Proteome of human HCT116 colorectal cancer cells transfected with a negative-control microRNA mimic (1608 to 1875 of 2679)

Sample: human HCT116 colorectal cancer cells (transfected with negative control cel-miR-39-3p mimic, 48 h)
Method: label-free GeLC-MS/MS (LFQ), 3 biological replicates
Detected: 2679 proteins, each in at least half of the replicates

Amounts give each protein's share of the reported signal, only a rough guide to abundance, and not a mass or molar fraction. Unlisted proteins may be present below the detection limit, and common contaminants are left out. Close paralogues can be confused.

| gene | description | share (ppm) | found in |
| --- | --- | --- | --- |
| WDR46 | WD repeat-containing protein 46 | 46 | 3/3 |
| NOP14 | Nucleolar protein 14 | 46 | 3/3 |
| PIR | Pirin | 46 | 3/3 |
| PARN | Poly(A)-specific ribonuclease PARN | 46 | 3/3 |
| AP3M1/AP3M2 | AP-3 complex subunit mu-1 | 45 | 3/3 |
| DDX10 | Probable ATP-dependent RNA helicase DDX10 | 45 | 3/3 |
| SPATS2 | Spermatogenesis-associated serine-rich protein 2 | 45 | 3/3 |
| PPP4R2 | Serine/threonine-protein phosphatase 4 regulatory subunit 2 | 45 | 3/3 |
| UGP2 | UTP--glucose-1-phosphate uridylyltransferase | 45 | 3/3 |
| PCYOX1 | Prenylcysteine oxidase 1 | 45 | 3/3 |
| DDI2 | Protein DDI1 homolog 2 | 45 | 3/3 |
| MAP1B/MAP1A | Microtubule-associated protein 1B | 45 | 3/3 |
| PTK2 | Focal adhesion kinase 1 | 45 | 3/3 |
| CFL2 | Cofilin-2 | 45 | 3/3 |
| MAGED2/TRO | Melanoma-associated antigen D2 | 45 | 3/3 |
| NUP85 | Nuclear pore complex protein Nup85 | 45 | 3/3 |
| CCDC6 | Coiled-coil domain-containing protein 6 | 45 | 3/3 |
| DDX20 | Probable ATP-dependent RNA helicase DDX20 | 45 | 3/3 |
| LARP4 | La-related protein 4 | 45 | 3/3 |
| MRPL11 | Large ribosomal subunit protein uL11m | 44 | 3/3 |
| PGP | Glycerol-3-phosphate phosphatase | 44 | 3/3 |
| PCM1 | Pericentriolar material 1 protein | 44 | 3/3 |
| GAR1 | H/ACA ribonucleoprotein complex subunit 1 | 44 | 3/3 |
| LIN7C/LIN7A/LIN7B | Protein lin-7 homolog C | 44 | 3/3 |
| FAM3C | Protein FAM3C | 44 | 3/3 |
| POLR1A | DNA-directed RNA polymerase I subunit RPA1 | 44 | 3/3 |
| DIABLO | Diablo IAP-binding mitochondrial protein | 44 | 3/3 |
| LSR | Lipolysis-stimulated lipoprotein receptor | 44 | 3/3 |
| SKIC8 | Superkiller complex protein 8 | 44 | 3/3 |
| NAPA | Alpha-soluble NSF attachment protein | 44 | 3/3 |
| ARL3 | ADP-ribosylation factor-like protein 3 | 44 | 3/3 |
| CDK2 | Cyclin-dependent kinase 2 | 44 | 3/3 |
| CPSF2 | Cleavage and polyadenylation specificity factor subunit 2 | 43 | 3/3 |
| SF3B6 | Splicing factor 3B subunit 6 | 43 | 3/3 |
| RAB8A/RAB3B/RAB3C | Ras-related protein Rab-8A | 43 | 3/3 |
| BTF3L4 | Transcription factor BTF3 homolog 4 | 43 | 3/3 |
| MAP2K1 | Dual specificity mitogen-activated protein kinase kinase 1 | 43 | 3/3 |
| CTR9 | RNA polymerase-associated protein CTR9 homolog | 43 | 3/3 |
| ATAD1 | Outer mitochondrial transmembrane helix translocase | 43 | 3/3 |
| MRPS35 | Small ribosomal subunit protein mS35 | 43 | 3/3 |
| DDAH1 | N(G),N(G)-dimethylarginine dimethylaminohydrolase 1 | 43 | 3/3 |
| CTSZ | Cathepsin Z | 43 | 3/3 |
| YKT6 | Synaptobrevin homolog YKT6 | 43 | 3/3 |
| DHX29 | ATP-dependent RNA helicase DHX29 | 43 | 3/3 |
| CMBL | Carboxymethylenebutenolidase homolog | 43 | 3/3 |
| GCLC | Glutamate--cysteine ligase catalytic subunit | 42 | 3/3 |
| MEPCE | 7SK snRNA methylphosphate capping enzyme | 42 | 3/3 |
| APOE | Apolipoprotein E | 42 | 3/3 |
| PSMD10 | 26S proteasome non-ATPase regulatory subunit 10 | 42 | 3/3 |
| NAA25 | N-alpha-acetyltransferase 25, NatB auxiliary subunit | 42 | 3/3 |
| ABHD14B | Putative protein-lysine deacylase ABHD14B | 42 | 3/3 |
| LSG1 | Large subunit GTPase 1 homolog | 42 | 3/3 |
| MMS19 | MMS19 nucleotide excision repair protein homolog | 42 | 3/3 |
| RBM15 | RNA-binding protein 15 | 42 | 3/3 |
| HM13 | Signal peptide peptidase | 42 | 3/3 |
| CTSC | Dipeptidyl peptidase 1 | 41 | 3/3 |
| POLR2H | DNA-directed RNA polymerases I, II, and III subunit RPABC3 | 41 | 3/3 |
| PRPF38A | Pre-mRNA-splicing factor 38A | 41 | 3/3 |
| LRBA | Lipopolysaccharide-responsive and beige-like anchor protein | 41 | 3/3 |
| LSM4 | U6 snRNA-associated Sm-like protein LSm4 | 41 | 3/3 |
| UCHL3 | Ubiquitin carboxyl-terminal hydrolase isozyme L3 | 41 | 3/3 |
| LSM6 | U6 snRNA-associated Sm-like protein LSm6 | 41 | 3/3 |
| SCO1 | Protein SCO1 homolog, mitochondrial | 41 | 3/3 |
| PDS5B | Sister chromatid cohesion protein PDS5 homolog B | 41 | 3/3 |
| CTSB | Cathepsin B | 41 | 3/3 |
| CLNS1A | Methylosome subunit pICln | 41 | 3/3 |
| UBLCP1 | Ubiquitin-like domain-containing CTD phosphatase 1 | 41 | 3/3 |
| UBE2V1 | Ubiquitin-conjugating enzyme E2 variant 1 | 40 | 3/3 |
| XPOT | Exportin-T | 40 | 3/3 |
| ARHGEF2 | Rho guanine nucleotide exchange factor 2 | 40 | 3/3 |
| NAE1 | NEDD8-activating enzyme E1 regulatory subunit | 40 | 3/3 |
| CIRBP | Cold-inducible RNA-binding protein | 40 | 3/3 |
| METTL3 | N(6)-adenosine-methyltransferase catalytic subunit METTL3 | 40 | 3/3 |
| SCP2 | Sterol carrier protein 2 | 40 | 3/3 |
| SEC22B | Vesicle-trafficking protein SEC22b | 40 | 3/3 |
| RNF2 | E3 ubiquitin-protein ligase RING2 | 40 | 3/3 |
| UTP15 | U3 small nucleolar RNA-associated protein 15 homolog | 40 | 3/3 |
| MAP1S | Microtubule-associated protein 1S | 40 | 3/3 |
| MCCC2 | Methylcrotonoyl-CoA carboxylase beta chain, mitochondrial | 40 | 3/3 |
| DHX16 | Pre-mRNA-splicing factor ATP-dependent RNA helicase DHX16 | 40 | 3/3 |
| HGH1 | Protein HGH1 homolog | 40 | 3/3 |
| LTV1 | Protein LTV1 homolog | 40 | 3/3 |
| CSK/MATK | Tyrosine-protein kinase CSK | 40 | 3/3 |
| PPIL4 | Peptidyl-prolyl cis-trans isomerase-like 4 | 40 | 3/3 |
| XAB2 | Pre-mRNA-splicing factor SYF1 | 39 | 3/3 |
| SHTN1 | Shootin-1 | 39 | 3/3 |
| DCTN4 | Dynactin subunit 4 | 39 | 3/3 |
| PGRMC2 | Membrane-associated progesterone receptor component 2 | 39 | 3/3 |
| DENR | Density-regulated protein | 39 | 3/3 |
| GTF3C4 | General transcription factor 3C polypeptide 4 | 39 | 3/3 |
| PRKAR2A | cAMP-dependent protein kinase type II-alpha regulatory subunit | 39 | 3/3 |
| SEPHS1 | Selenide, water dikinase 1 | 39 | 3/3 |
| DHCR7 | 7-dehydrocholesterol reductase | 39 | 3/3 |
| ADK | Adenosine kinase | 39 | 3/3 |
| SUN1 | SUN domain-containing protein 1 | 39 | 3/3 |
| NOL6 | Nucleolar protein 6 | 39 | 3/3 |
| SLC12A2 | Solute carrier family 12 member 2 | 39 | 3/3 |
| EIF2B1 | Translation initiation factor eIF2B subunit alpha | 39 | 3/3 |
| SPATS2L | SPATS2-like protein | 39 | 3/3 |
| KRR1 | KRR1 small subunit processome component homolog | 39 | 3/3 |
| MSI2 | RNA-binding protein Musashi homolog 2 | 39 | 3/3 |
| IDI1/IDI2 | Isopentenyl-diphosphate Delta-isomerase 1 | 39 | 3/3 |
| NUP35 | Nucleoporin NUP35 | 39 | 3/3 |
| YME1L1 | ATP-dependent zinc metalloprotease YME1L1 | 39 | 3/3 |
| ELP2 | Elongator complex protein 2 | 39 | 3/3 |
| EIF2B3 | Translation initiation factor eIF2B subunit gamma | 38 | 3/3 |
| SUCLA2 | Succinate--CoA ligase [ADP-forming] subunit beta, mitochondrial | 38 | 3/3 |
| PDXK | Pyridoxal kinase | 38 | 3/3 |
| PELP1 | Proline-, glutamic acid- and leucine-rich protein 1 | 38 | 3/3 |
| COMT | Catechol O-methyltransferase | 38 | 3/3 |
| TK1 | Thymidine kinase, cytosolic | 38 | 3/3 |
| GPKOW | G-patch domain and KOW motifs-containing protein | 38 | 3/3 |
| DAG1 | Dystroglycan 1 | 38 | 3/3 |
| MCTS1 | Malignant T-cell-amplified sequence 1 | 38 | 3/3 |
| PPA2 | Inorganic pyrophosphatase 2, mitochondrial | 38 | 3/3 |
| KLC1 | Kinesin light chain 1 | 38 | 3/3 |
| MACF1 | Microtubule-actin cross-linking factor 1, isoforms 1/2/3/4/5 | 38 | 3/3 |
| RPF1 | Ribosome production factor 1 | 38 | 2/3 |
| PM20D2 | Xaa-Arg dipeptidase | 38 | 3/3 |
| RPS27L | Ribosomal protein eS27-like | 37 | 3/3 |
| SIN3A | Paired amphipathic helix protein Sin3a | 37 | 3/3 |
| AGFG1 | Arf-GAP domain and FG repeat-containing protein 1 | 37 | 3/3 |
| ARHGEF7/ARHGEF6 | Rho guanine nucleotide exchange factor 7 | 37 | 3/3 |
| ATL2/ATL1 | Atlastin-2 | 37 | 3/3 |
| RDH11 | Retinol dehydrogenase 11 | 37 | 3/3 |
| DCAF7 | DDB1- and CUL4-associated factor 7 | 37 | 3/3 |
| CHAF1B | Chromatin assembly factor 1 subunit B | 37 | 3/3 |
| CWF19L1 | CWF19-like protein 1 | 37 | 3/3 |
| GMPR2 | GMP reductase 2 | 37 | 3/3 |
| HSPA2 | Heat shock-related 70 kDa protein 2 | 37 | 2/3 |
| ARMT1 | Damage-control phosphatase ARMT1 | 37 | 3/3 |
| ISY1 | Pre-mRNA-splicing factor ISY1 homolog | 37 | 3/3 |
| POLR1G | DNA-directed RNA polymerase I subunit RPA34 | 37 | 3/3 |
| KRAS/NRAS | GTPase KRas | 37 | 3/3 |
| PRRC1 | Protein PRRC1 | 37 | 3/3 |
| DDX41 | Probable ATP-dependent RNA helicase DDX41 | 37 | 3/3 |
| HDDC2 | 5'-deoxynucleotidase HDDC2 | 37 | 3/3 |
| STAT3 | Signal transducer and activator of transcription 3 | 37 | 3/3 |
| AAMP | Angio-associated migratory cell protein | 36 | 3/3 |
| DAD1 | Dolichyl-diphosphooligosaccharide--protein glycosyltransferase subunit DAD1 | 36 | 3/3 |
| RAD21/RAD21L1 | Double-strand-break repair protein rad21 homolog | 36 | 3/3 |
| MIX23 | Protein MIX23 | 36 | 3/3 |
| CSRP2 | Cysteine and glycine-rich protein 2 | 36 | 3/3 |
| LYPLAL1 | Lysophospholipase-like protein 1 | 36 | 3/3 |
| THUMPD1 | THUMP domain-containing protein 1 | 36 | 3/3 |
| XRCC4 | DNA repair protein XRCC4 | 36 | 3/3 |
| GIGYF2 | GRB10-interacting GYF protein 2 | 36 | 3/3 |
| IMP4 | U3 small nucleolar ribonucleoprotein protein IMP4 | 36 | 3/3 |
| CUL4A | Cullin-4A | 36 | 2/3 |
| SUMF2 | Inactive C-alpha-formylglycine-generating enzyme 2 | 36 | 3/3 |
| ARPC5L | Actin-related protein 2/3 complex subunit 5-like protein | 36 | 3/3 |
| GEMIN4 | Gem-associated protein 4 | 36 | 3/3 |
| ITGA6 | Integrin alpha-6 | 36 | 3/3 |
| GGH | Gamma-glutamyl hydrolase | 36 | 3/3 |
| TBL2 | Transducin beta-like protein 2 | 36 | 3/3 |
| SPOUT1 | 28S rRNA (uridine-N(3))-methyltransferase | 36 | 3/3 |
| ESF1 | ESF1 homolog | 35 | 3/3 |
| ATP2B1/ATP2B4 | Plasma membrane calcium-transporting ATPase 1 | 35 | 3/3 |
| CMSS1 | Protein CMSS1 | 35 | 3/3 |
| FLOT1 | Flotillin-1 | 35 | 3/3 |
| DNAAF5 | Dynein axonemal assembly factor 5 | 35 | 3/3 |
| SRP54 | Signal recognition particle subunit SRP54 | 35 | 3/3 |
| MRRF | Ribosome-recycling factor, mitochondrial | 35 | 3/3 |
| RFC2 | Replication factor C subunit 2 | 35 | 2/3 |
| MESD | LRP chaperone MESD | 35 | 3/3 |
| RBM33 | RNA-binding protein 33 | 35 | 3/3 |
| HLA-B | HLA class I histocompatibility antigen, B alpha chain | 35 | 3/3 |
| NT5C2 | Cytosolic purine 5'-nucleotidase | 35 | 3/3 |
| TACO1 | Translational activator of cytochrome c oxidase 1 | 35 | 3/3 |
| GSTK1 | Glutathione S-transferase kappa 1 | 35 | 3/3 |
| AHCTF1 | Protein ELYS | 35 | 3/3 |
| NUDT19 | Acyl-coenzyme A diphosphatase NUDT19 | 35 | 3/3 |
| DDX52 | Probable ATP-dependent RNA helicase DDX52 | 35 | 3/3 |
| WDR18 | WD repeat-containing protein 18 | 35 | 3/3 |
| BPNT1 | 3'(2'),5'-bisphosphate nucleotidase 1 | 35 | 3/3 |
| MRPL45 | Large ribosomal subunit protein mL45 | 35 | 3/3 |
| SUZ12 | Polycomb protein SUZ12 | 35 | 3/3 |
| PFN2 | Profilin-2 | 35 | 3/3 |
| PRIM2 | DNA primase large subunit | 35 | 3/3 |
| AQR | RNA helicase aquarius | 35 | 3/3 |
| MARCKSL1 | MARCKS-related protein | 35 | 2/3 |
| PALS2 | Protein PALS2 | 34 | 3/3 |
| PTER | N-acetyltaurine hydrolase | 34 | 3/3 |
| KIF2A/KIF2B | Kinesin-like protein KIF2A | 34 | 3/3 |
| PTGES2 | Prostaglandin E synthase 2 | 34 | 3/3 |
| COPS7A | COP9 signalosome complex subunit 7a | 34 | 3/3 |
| MRPL28 | Large ribosomal subunit protein bL28m | 34 | 3/3 |
| PRKAA1 | 5'-AMP-activated protein kinase catalytic subunit alpha-1 | 34 | 3/3 |
| ADISSP | Adipose-secreted signaling protein | 34 | 3/3 |
| ATXN2 | Ataxin-2 | 34 | 3/3 |
| CERS2 | Ceramide synthase 2 | 34 | 3/3 |
| PLCB3 | 1-phosphatidylinositol 4,5-bisphosphate phosphodiesterase beta-3 | 34 | 3/3 |
| HSPA14 | Heat shock 70 kDa protein 14 | 34 | 3/3 |
| CUL3 | Cullin-3 | 34 | 3/3 |
| NSUN5/NSUN5P2/NSUN5P1 | 28S rRNA (cytosine-C(5))-methyltransferase | 34 | 3/3 |
| YARS2 | Tyrosine--tRNA ligase, mitochondrial | 34 | 3/3 |
| TXLNG | Gamma-taxilin | 34 | 3/3 |
| GTF3C5 | General transcription factor 3C polypeptide 5 | 34 | 3/3 |
| SDF2L1 | Stromal cell-derived factor 2-like protein 1 | 34 | 3/3 |
| UBA3 | NEDD8-activating enzyme E1 catalytic subunit | 34 | 3/3 |
| HNRNPLL | Heterogeneous nuclear ribonucleoprotein L-like | 34 | 3/3 |
| RIDA | 2-iminobutanoate/2-iminopropanoate deaminase | 34 | 3/3 |
| RPAP3 | RNA polymerase II-associated protein 3 | 33 | 3/3 |
| CWC27 | Spliceosome-associated protein CWC27 homolog | 33 | 3/3 |
| CHMP4B | Charged multivesicular body protein 4b | 33 | 3/3 |
| EMC1 | ER membrane protein complex subunit 1 | 33 | 3/3 |
| TBCE | Tubulin-specific chaperone E | 33 | 3/3 |
| UBE2Z | Ubiquitin-conjugating enzyme E2 Z | 33 | 3/3 |
| RNMT | mRNA cap guanine-N(7) methyltransferase | 33 | 3/3 |
| NEK9 | Serine/threonine-protein kinase Nek9 | 33 | 3/3 |
| LIG1 | DNA ligase 1 | 33 | 3/3 |
| PIH1D1 | PIH1 domain-containing protein 1 | 33 | 3/3 |
| EXOSC2 | Exosome complex component RRP4 | 33 | 3/3 |
| ARFIP2 | Arfaptin-2 | 33 | 3/3 |
| PXN | Paxillin | 33 | 3/3 |
| NOSIP | Nitric oxide synthase-interacting protein | 33 | 3/3 |
| HLA-C | HLA class I histocompatibility antigen, C alpha chain | 33 | 3/3 |
| PQBP1 | Polyglutamine-binding protein 1 | 33 | 3/3 |
| WDR75 | WD repeat-containing protein 75 | 33 | 3/3 |
| BCAS2 | Pre-mRNA-splicing factor SPF27 | 33 | 3/3 |
| UQCRQ | Cytochrome b-c1 complex subunit 8 | 33 | 3/3 |
| FAM136A | Protein FAM136A | 33 | 3/3 |
| AKAP8L | A-kinase anchor protein 8-like | 32 | 3/3 |
| MAPRE2 | Microtubule-associated protein RP/EB family member 2 | 32 | 3/3 |
| NDUFAF2 | NADH dehydrogenase [ubiquinone] 1 alpha subcomplex assembly factor 2 | 32 | 3/3 |
| TM9SF2 | Transmembrane 9 superfamily member 2 | 32 | 3/3 |
| DTYMK | Thymidylate kinase | 32 | 3/3 |
| ANKLE2 | Ankyrin repeat and LEM domain-containing protein 2 | 32 | 3/3 |
| ITGB4 | Integrin beta-4 | 32 | 3/3 |
| DUSP12 | Dual specificity protein phosphatase 12 | 32 | 3/3 |
| ACADSB | Short/branched chain specific acyl-CoA dehydrogenase, mitochondrial | 32 | 3/3 |
| ABCF3 | ATP-binding cassette sub-family F member 3 | 32 | 3/3 |
| MAPK14 | Mitogen-activated protein kinase 14 | 32 | 3/3 |
| PPP2R1B | Serine/threonine-protein phosphatase 2A 65 kDa regulatory subunit A beta isoform | 32 | 3/3 |
| GFUS | GDP-L-fucose synthase | 32 | 3/3 |
| MRPS18B | Small ribosomal subunit protein mS40 | 32 | 3/3 |
| CDC73 | Parafibromin | 32 | 3/3 |
| EXOC4 | Exocyst complex component 4 | 32 | 3/3 |
| SLC4A1AP | Kanadaptin | 32 | 3/3 |
| CISD2 | CDGSH iron-sulfur domain-containing protein 2 | 32 | 3/3 |
| PRIM1 | DNA primase small subunit | 32 | 3/3 |
| MDK | Midkine | 32 | 3/3 |
| FKBP2 | Peptidyl-prolyl cis-trans isomerase FKBP2 | 32 | 3/3 |
| KIF2C | Kinesin-like protein KIF2C | 31 | 3/3 |
| PSMD9 | 26S proteasome non-ATPase regulatory subunit 9 | 31 | 2/3 |
| CHP1 | Calcineurin B homologous protein 1 | 31 | 3/3 |
| SMAP | Small acidic protein | 31 | 3/3 |
| EXOSC4 | Exosome complex component RRP41 | 31 | 3/3 |
| ACOT13 | Acyl-coenzyme A thioesterase 13 | 31 | 3/3 |
| IWS1 | Protein IWS1 homolog | 31 | 3/3 |
| SRPRA | Signal recognition particle receptor subunit alpha | 31 | 3/3 |
| CAB39/CAB39L | Calcium-binding protein 39 | 31 | 3/3 |
| AUP1 | Lipid droplet-regulating VLDL assembly factor AUP1 | 31 | 3/3 |
| GAA | Lysosomal alpha-glucosidase | 31 | 3/3 |
| CD44 | CD44 antigen | 31 | 3/3 |
| NHP2 | H/ACA ribonucleoprotein complex subunit 2 | 31 | 3/3 |
| IPO9 | Importin-9 | 31 | 3/3 |
| TBL1XR1/TBL1Y | F-box-like/WD repeat-containing protein TBL1XR1 | 31 | 3/3 |
| TNIK | TRAF2 and NCK-interacting protein kinase | 31 | 3/3 |
| ACAA2 | 3-ketoacyl-CoA thiolase, mitochondrial | 31 | 3/3 |
| CBFB | Core-binding factor subunit beta | 31 | 3/3 |
| EXOSC5 | Exosome complex component RRP46 | 31 | 3/3 |
| STAM | Signal transducing adapter molecule 1 | 31 | 3/3 |
| NOM1 | Nucleolar MIF4G domain-containing protein 1 | 31 | 3/3 |
| SEC61B | Protein transport protein Sec61 subunit beta | 31 | 3/3 |
| ILVBL | 2-hydroxyacyl-CoA lyase 2 | 31 | 3/3 |
| LUC7L | Putative RNA-binding protein Luc7-like 1 | 31 | 3/3 |
| NUDCD2 | NudC domain-containing protein 2 | 31 | 3/3 |